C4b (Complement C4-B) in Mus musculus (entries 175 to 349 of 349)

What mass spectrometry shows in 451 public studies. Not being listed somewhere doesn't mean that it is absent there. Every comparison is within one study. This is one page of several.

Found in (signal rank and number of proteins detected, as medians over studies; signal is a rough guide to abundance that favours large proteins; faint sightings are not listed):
round spermatids: no. 4700 of 7000 (1 study)
pancreatic cancer cells: no. 4900 of 7100 (1 study)

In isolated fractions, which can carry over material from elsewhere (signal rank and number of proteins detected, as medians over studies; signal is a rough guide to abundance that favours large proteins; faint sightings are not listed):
reprogrammed hepatocytes, culture medium: no. 6 of 1700 (1 study)
blood serum, chylomicrons: no. 12 of 320 (1 study)
blood serum, VLDL: no. 21 of 960 (1 study)
primary hepatocytes, culture medium: no. 41 of 2900 (1 study)
blood plasma, extracellular vesicles (Mus musculus with Homo sapiens with Plasmodium vivax): no. 13 of 250 (1 study)
cerebrospinal fluid, depleted of abundant proteins: no. 13 of 220 (1 study)
blood plasma, extracellular vesicles: no. 36 of 1500 (3 studies, 14 to 110)
AML12 cells, extracellular vesicles: no. 15 of 240 (1 study)
blood serum, LDL: no. 22 of 400 (1 study)
blood plasma, VLDL: no. 20 of 170 (1 study)
C2C12 cells, cytoplasm: no. 150 of 6900 (1 study)
hepatic stellate cells, cytosol: no. 120 of 3100 (1 study)
blood serum, depleted of abundant proteins: no. 59 of 740 (5 studies, 34 to 110)
blood serum, extracellular vesicles (Mus musculus with Leishmania infantum): no. 40 of 280 (1 study)
cortical cultures, culture medium: no. 120 of 2500 (1 study)
blood serum, HDL: no. 65 of 610 (1 study)
hepatic stellate cells, membranes: no. 170 of 3900 (1 study)
mouse embryonic fibroblasts, extracellular vesicles: no. 59 of 280 (1 study)
blood serum, glycoprotein enrichment: no. 88 of 600 (1 study)
brain endothelial cells, extracellular vesicles: no. 260 of 4900 (1 study)
liver, post-nuclear supernatant: no. 340 of 3800 (1 study)
primary neurons, culture medium: no. 120 of 470 (1 study)
cytotoxic T cells, extracellular vesicles: no. 230 of 1500 (1 study)
67NR cells, extracellular vesicles: no. 140 of 510 (1 study)
adipocytes, extracellular vesicles: no. 250 of 1800 (1 study)
bone marrow neutrophils, neutrophil extracellular traps (Mus musculus with SFTS virus): no. 410 of 4200 (1 study)
cultured cancer cell lines, extracellular vesicles: no. 250 of 1400 (1 study)
heart left ventricle, soluble fraction: no. 450 of 3800 (1 study)
astrocytes, culture medium: no. 440 of 3400 (1 study)
liver, extracellular matrix: no. 410 of 2800 (1 study)
placenta, extracellular vesicles: no. 280 of 1200 (1 study)
spleen, integral membranes: no. 420 of 2200 (1 study)
tail tendon, soluble fraction: no. 450 of 2600 (1 study)
skeletal muscle, soluble fraction: no. 510 of 3100 (1 study)
primary hepatocytes, insoluble fraction: no. 460 of 2200 (1 study)
C2C12 cells, nucleus: no. 760 of 5800 (1 study)
cortical cultures, culture medium (Mus musculus with Human alphaherpesvirus 1): no. 510 of 2600 (1 study)
spinal cord, insoluble fraction: no. 640 of 3800 (1 study)
heart, membranes: no. 720 of 4900 (1 study)
liver, cytoplasm: no. 910 of 6600 (1 study)
GT1-7 cells, light organelle pellet: no. 670 of 3500 (1 study)
GT1-7 cells, mitochondria: no. 680 of 3400 (1 study)
8661 pancreatic cancer cells, culture medium: no. 600 of 2600 (1 study)
liver, mitochondria: no. 640 of 2700 (1 study)
fibroblasts, culture medium: no. 550 of 1900 (2 studies, 450 to 660)
gonadal white adipocytes, culture medium: no. 1000 of 6900 (1 study)
lung, extracellular vesicles: no. 670 of 2600 (1 study)
lung, nuclear extract: no. 2200 of 7400 (1 study)

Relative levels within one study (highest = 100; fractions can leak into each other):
left atrium 100, right atrium 99, left ventricle 38, right ventricle 34
mesangial cells 100, glomerular endothelial cells 33, podocytes 6
liver 100, kidney 39, brain 24
tendon 100, skeletal muscle 31, muscle-tendon junction 21
liver 100, kidney 55, brain 26
subcutaneous white adipose tissue 100, gonadal adipose tissue 63, heart 39, lung 37, down to large intestine 7
sciatic nerve 100, paw skin 56, dorsal root ganglion 22, dorsal spinal cord 5
fractions of 4T1 cells: small extracellular vesicles 100, motile vesicles 49, blebbisomes 13, large extracellular vesicles 8, down to 2800 g pellet 7

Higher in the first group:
conditioned medium of lethally irradiated mouse 3T3-J2 fibroblast feeder cells; low-quality vs standard-quality feeder layer, medium at 16 h: 2× (n=3)
mouse 661W photoreceptor-derived cells; 10 uM H2O2 for 0.5 h vs untreated: 1.4× (n=3)
mouse 661W photoreceptor-derived cells; 50 uM H2O2 for 6 h vs untreated: 1.7× (n=3)
mouse 661W photoreceptor-derived cells; 50 uM H2O2 for 12 h vs untreated: 1.8× (n=3)
amniotic fluid of mouse fetuses; day 15 vs day 13: 3.3× (n=3)
amniotic fluid of mouse fetuses; day 17 vs day 11: 5.2× (n=3)
aorta arch of adult male Ldlr-/- mice; high-fat diet vs normal chow diet: 1.6× (n=5)
aorta of Ldlr-deficient mice; high-fat diet vs regular chow diet, 6 months: 2.5× (n=4)
primary B cells from mouse lymph nodes; MYCi361 vs untreated, both activated: 1.6× (n=3)
blood plasma of TCRα-deficient mice; Candida albicans infection vs naive, in TCRα-deficient mice: 1.8× (n=6)
blood plasma of 8-week-old TCRα-knockout mice; yeast infection (72 h) vs naive, in TCRα-knockout mice: 1.8× (n=6)
tibial bone marrow of adult male C57BL/6JCrl mice; adenine-induced chronic kidney disease vs control diet, both vehicle-treated: 2× (n=5)
bronchoalveolar lavage fluid of mice after intratracheal instillation; carbon black (162 µg, day 1) vs vehicle control: 2.4× (n=3)
mouse C2C12 myoblast cells; Psme3 siRNA vs control luciferase siRNA: 1.5× (n=2)
cerebrospinal fluid of old mice; APPPS1 transgenic vs non-transgenic: 2.2× (n=8)
cerebrospinal fluid of mice; A30P alpha-synuclein transgenic vs wild type, at 18 months of age: 3.7× (n=6)
cerebrospinal fluid of mice; 18 months vs 3 months of age, A30P transgenic: 5.3× (n=6)
cerebrospinal fluid of adult female mice; 5xFAD (isotype IgG) vs wild type (PBS): 4.5× (n=5)
EpCAM+ colonic epithelial cells sorted from distal colon of C57BL/6 mice; wild-type C. rodentium-attached cells (6 dpi) vs uninfected: 1.5× (n=3)
EpCAM+ colonic epithelial cells sorted from distal colon of C57BL/6 mice; C. rodentium-attached vs non-attached cells, wild-type infection at 6 dpi: 1.4× (n=3)
EpCAM+ colonic epithelial cells sorted from distal colon of C57BL/6 mice; C. rodentium-attached vs non-attached cells, CRM12 infection at 6 dpi: 1.3× (n=3)
corpus callosum of mice; lysolecithin lesion at 7 dpi vs no injection: 2.6× (n=4)
corpus callosum of mice; lysolecithin lesion at 14 dpi vs no injection: 3.3× (n=5)
distal colon of mice; treated vs untreated: 4.4× (n=8)
mouse embryonic fibroblasts and early iPSC colonies during reprogramming with Yamanaka factors; CYLD-deficient vs wild-type, day 3 of reprogramming: 2× (n=3)
mouse embryonic fibroblasts and early iPSC colonies during reprogramming with Yamanaka factors; CYLD-deficient vs wild-type, day 4 of reprogramming: 1.7× (n=3)
isolated glomeruli from kidneys of mice; nephrin immunization vs PBS control: 2.7× (n=6)
decellularized extracellular matrix of heart tissue from mice; aged (24 months) vs young (2 months): 1.9× (n=3)
hippocampus of mice; 5xFAD vs wild type: 1.8× (n=6)
hippocampus of female mice; Tg-SwDI vs wild type, both placebo treated: 1.6× (n=4)
kidney of adult mice; unilateral ureteral obstruction vs sham operation: 14× (n=5)
kidney of male mice; ischemia-reperfusion injury vs sham, both on control diet: 1.5× (n=3)
kidney of male mice; ischemia-reperfusion injury vs sham, both on methionine-deprived diet: 1.5× (n=3)
isolated glomeruli of mice; anti-THSD7A IgG vs control IgG, in wild-type mice: 1.7× (n=7)
left ventricle of adult mice; high-fat diet, L-NAME and chronic hypoxia vs standard chow diet: 2.2× (n=5)
leukemia stem cell-enriched GFP+Kit+ bone marrow cells from mice transplanted with LSK cells transduced with an oncogene; AML1-ETO-driven vs MLL-AF9-driven leukemia: 3.3× (n=4)
liver of mice; HPRT1 DsiRNA lipid nanoparticles vs no lipid nanoparticles, wild type: 2.1× (n=3)
liver of mice; HPRT1 DsiRNA lipid nanoparticles vs no lipid nanoparticles, LDLR knockout: 2× (n=3)
liver of mice; advanced NASH (fibrotic) vs normal: 1.7× (n=8)
liver of adult male CD2F1 mice; C26 tumour-bearing cachexia vs PBS control, both vehicle-treated: 1.7× (n=4)
lungs of 22-week-old C57BL/6J mice; H5N1 NS1 mutant (4 d) vs mock: 5.9× (n=3)
lungs of 22-week-old C57BL/6J mice; H5N1 NS1 mutant (7 d) vs mock: 10× (n=3)
lung tissue of mice; bleomycin vs saline, in Vcan heterozygous mice: 5.3× (n=3)
lung of adult C57BL/6J mice; bleomycin (21 days) vs PBS, in wild type: 1.5× (n=3)
macrophages differentiated in culture from mouse Hoxb8 progenitors with M-CSF; LPS (100 ng/ml, 24 h) vs untrained: 2.7× (n=4)
macrophages differentiated in culture from mouse Hoxb8 progenitors with M-CSF; poly(I:C) (10 µg/ml, 24 h) vs untrained: 3.2× (n=4)
cultured primary mouse mast cells; IL-4 vs untreated: 1.7× (n=4)
cultured primary mouse mast cells; IgE and IL-4 vs untreated: 2× (n=4)
cultured primary mouse mast cells; IL-4 and IL-33 vs untreated: 1.6× (n=4)
cultured primary mouse mast cells; IgE, IL-4 and IL-33 vs untreated: 2.2× (n=4)
mouse MBEC4 brain microvascular endothelial cells; GCN2iB vs DMSO, in normal arginine medium: 2× (n=3)
matrix vesicles isolated from extracellular matrix of MC3T3-E1 mouse osteoblast cultures; day 21 vs day 7 of osteogenic differentiation: 1.7× (n=3)
mouse embryonic fibroblast (MEF) cells; osmotic stress (sucrose 450 mosm/L, 24 h) vs control medium, both mock transfected: 7.9× (n=5)
mouse embryonic fibroblast (MEF) cells; osmotic stress (sucrose 450 mosm/L, 24 h) vs control medium, both Bpgm knockdown: 7.7× (n=5)
CD11b-positive microglia isolated from cerebrum of mice; APP NL-G-F knock-in vs wild type, 12 months old: quantified only in APP-KI 12 mo (n=3)
mouse NIH-3T3 fibroblasts; valinomycin vs vehicle: quantified only in Valinomycin (n=3)
pancreas of mice; cerulein-induced acute pancreatitis vs sham: 1.9× (n=6)
primary hepatocytes isolated from liver of adult male C57BL/6NTac mice and 2D-cultured vs liver of adult male C57BL/6NTac mice; 24 h 2D culture of primary hepatocytes vs whole liver: 1.8× (n=8)
proximal colon of mice; treated vs untreated: 4.5× (n=8)
YFP-high sorted Purkinje neurons of mice; Mfn2 knockout vs control, at 8 weeks: 1.8× (n=3)
right ventricle of mice; Pkp2 conditional knockout vs control: 1.7× (n=5)
sorted male germ cells from mouse testis; round spermatids vs late diplotene spermatocytes: 9.9× (n=3)
back skin of mice; old vs young: 3.6× (n=4)
skin of mice; skin incision vs sham: 4× (n=3)
superior mesenteric artery of 14-week-old mice; smooth muscle-specific LRP1 knockout vs wild type: 9.1× (n=4)
tears of adult female mice; corneal abrasion (18 h) vs basal, in Pax6+/- mutant mice: 5.5× (n=5)
tears of adult male mice; corneal abrasion (18 h) vs basal, in Pax6+/- mutant mice: 4.2× (n=5)
testis of 11-month-old male mice; human aromatase overexpression (AROM+) vs wild type: 7.4× (n=3)
testis of six-week-old male C57 mice; NHWD870 (4 mg/kg, 3 weeks) vs untreated: 1.5× (n=3)
24 h urine collections from adult LRP2(fl/fl);apoE-Cre mice; proximal tubule megalin deletion vs Cre-negative control, before cardiac arrest and CPR: 13× (n=2)

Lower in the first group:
primary B cells from mouse lymph nodes, activated in culture; LPS + IL-4 stimulation vs naive: quantified only in naive (n=3)
primary B cells from mouse lymph nodes; activated vs naive: 2.1× (n=3)
CD19+ B cells sorted from lymph nodes of adult C57BL/6 mice; LPS and IL-4 (24 h) vs naive: 3.4× (n=3)
B cells purified from lymph nodes of adult C57BL/6 mice; anti-CD40 + IL-4 (40 h) vs naive: 8.9× (n=3)
B cells purified from lymph nodes of adult C57BL/6 mice; anti-IgM (40 h) vs naive: 8.6× (n=3)
B cells purified from lymph nodes of adult C57BL/6 mice; anti-IgM + anti-CD40 (40 h) vs naive: 9.7× (n=3)
B cells purified from lymph nodes of adult C57BL/6 mice; anti-IgM + anti-CD40 + IL-4 (40 h) vs naive: 18× (n=3)
biceps femoris muscle of young mice; voluntary wheel running vs sedentary, female mice at ZT4: 1.6× (n=3)
brain of C57BL/6J mice; 4 weeks vs 1 week of age: 1.7× (n=9)
small extracellular vesicles from mouse brain endothelial cells; 1 µM angiotensin II vs control: 1.5× (n=3)
CD8+ T cells from wild-type mice; CD3/CD28 stimulation for 48 h vs not stimulated, Foxk1 knockout: quantified only in KO unstimulated (n=4)
mouse embryonic fibroblasts and early iPSC colonies during reprogramming with Yamanaka factors; day 3 vs day 0 of reprogramming, wild-type: 6.1× (n=3)
mouse embryonic fibroblasts and early iPSC colonies during reprogramming with Yamanaka factors; day 3 vs day 0 of reprogramming, CYLD-deficient: 2.2× (n=3)
medium conditioned for 24 h by gonadal white adipose tissue adipocytes from high-fat-diet-fed mice; medium from Atg7 knockout adipocytes vs medium from wild type adipocytes, both on high-fat diet: 3× (n=4)
heart of young mice; cardiac-specific Cox10 knockout vs wild type: 1.4× (n=5)
primary hepatocytes isolated from mouse liver, cultured; Lrrc58 siRNA B vs scramble siRNA: 1.3× (n=5)
Hoxb8-immortalized myeloid progenitors from C57BL/6 mice differentiated into macrophages in culture; CCDC134 knockout vs control sgRen: 1.9× (n=4)
extracellular vesicles from J774 mouse macrophage cultures; Coxiella burnetii infection vs uninfected: 1.9×
Lin-negative leukemia stem cells sorted from spleens of leukemic mice; Slc6a6 (TauT) knockout vs wild type: 1.8× (n=5)
liver of mice; liver-specific Lonp1 knockout vs wild type: 2.7× (n=3)
allograft tumors of mouse melanoma cells grown in C57BL/6 mice; Ndufs4 knockout vs non-targeting control: 2× (n=4)
conditioned medium of cultured pancreatic cancer cells derived from KPCP mouse tumors; BB94 vs DMSO: 5.6× (n=3)
subcutaneous white adipose tissue of male C57BL/6J mice; cold (5 °C) vs thermoneutral (30 °C), 3 weeks: 2.1× (n=5)

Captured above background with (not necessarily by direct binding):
immunoprecipitates from brain hemispheres of newborn (P0) mice; anti-MYT1L pull-down vs IgG control, in heterozygous Myt1l mutant mice: quantified only in HET MYT1L IP (n=3)
immunoprecipitates from brain hemispheres of newborn (P0) mice; anti-MYT1L pull-down vs IgG control, in homozygous Myt1l mutant mice: quantified only in HOM MYT1L IP (n=3)
co-immunoprecipitates from cultured mouse hippocampal neurons (DIV 20); alpha-adducin pull-down vs control IgG: quantified only in adducin bait (n=2)
anti-GR chromatin pull-downs from liver of mice on a low-fat diet vs anti-IgG chromatin pull-downs from liver of mice on a low-fat diet; GR ChIP vs IgG ChIP, low-fat diet: quantified only in LF GR (n=3)
anti-GR chromatin pull-downs from liver of mice on a high-fat diet vs anti-IgG chromatin pull-downs from liver of mice on a high-fat diet; GR ChIP vs IgG ChIP, high-fat diet: quantified only in HF GR (n=3)
lysosome immunoprecipitates from liver of adult mice; LysoTag (L+) lysosome IP vs control (L-) IP: 33× (n=3)
anti-human alpha-1 antitrypsin immunoprecipitates from livers of male C57BL/6J mice; anti-Z-AAT immunoprecipitation in PiZ mice vs in wild-type mice: 15× (n=4)

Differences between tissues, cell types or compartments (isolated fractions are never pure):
extracellular vesicles from mouse 4T1 breast cancer cells; MoVes vs small EVs: 1.8× lower (n=3)
extracellular vesicles from mouse 4T1 breast cancer cells; MoVes vs large EVs: 5.4× higher (n=3)
Mus musculus; GFP-positive interneurons vs GFP-negative cells, both sham: 6.8× higher (n=6)
Mus musculus; dorsal spinal cord vs dorsal root ganglia: 4.7× lower (n=6)
Mus musculus; kidney vs brain: 1.6× higher (n=2)
Mus musculus; kidney vs brain: 2.1× higher (n=2)
Mus musculus nuclear extract; kidney vs liver, ZT4: 1.5× higher (n=3)
heart tissue of mice; left atrium vs left ventricle: 1.9× higher (n=3)
Mus musculus; liver vs brain: 4.3× higher (n=2)
Mus musculus; liver vs brain: 3.9× higher (n=2)
Mus musculus; mesangial cells vs endothelial cells: 2.9× higher (n=5)
Mus musculus; sorted mast cells vs total peritoneal exudate cells: 2.7× lower (n=6)
Mus musculus; podocytes vs endothelial cells: 3.9× lower (n=5)
heart tissue of mice; right atrium vs right ventricle: 2.4× higher (n=3)
Mus musculus T-cell blasts; exosomes vs parental cell lysate: quantified only in CD8 exosomes (n=3)
soleus muscle of mice, dissected into parts; tendon vs central muscle: 3× higher (n=4)
soleus muscle of mice, dissected into parts; tendon vs muscle-tendon junction: 3.9× higher (n=4)